== CELE_Y105C5A.8, DUF19 domain-containing protein in Caenorhabditis elegans ==

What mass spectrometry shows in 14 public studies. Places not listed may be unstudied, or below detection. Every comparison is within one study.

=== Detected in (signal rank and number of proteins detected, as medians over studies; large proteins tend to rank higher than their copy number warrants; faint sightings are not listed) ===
- adult worm [rank 360 of 1900 (1 study)]
- dauer larva [rank 960 of 3100 (1 study)]
- whole organism [rank 1300 of 3500 (3 studies, 1200 to 2100)]
- young adult [rank 1800 of 5400 (1 study)]
- whole body [rank 2000 of 5100 (4 studies, 1200 to 2900)]
- whole animal [rank 2300 of 5000 (3 studies, 1500 to 2300)]

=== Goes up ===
- single whole adult Caenorhabditis elegans worms; adult day 10 vs adult day 1: 11x (n=10)
- single whole adult Caenorhabditis elegans worms; adult day 5 vs adult day 1: 6.8x (n=11)
- whole L1 larvae of Caenorhabditis elegans (wild type N2); UV-B (60 mJ/cm2, 6 h) vs mock treatment: 3.3x (n=5)
- whole L1 larvae of Caenorhabditis elegans lin-52(n771) mutants; UV-B (60 mJ/cm2, 6 h) vs mock treatment: 2.5x (n=5)
- whole adult C. elegans worms; daf-2(e1370) vs wild type, both at day 15 of adulthood: 2x (n=4)

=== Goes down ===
- whole 4-day-old adult Caenorhabditis elegans EG1285 unc-47p::GFP GABAergic reporter worms; 200 µg/mL silica nanoparticles vs water mock control: 1.9x (n=6)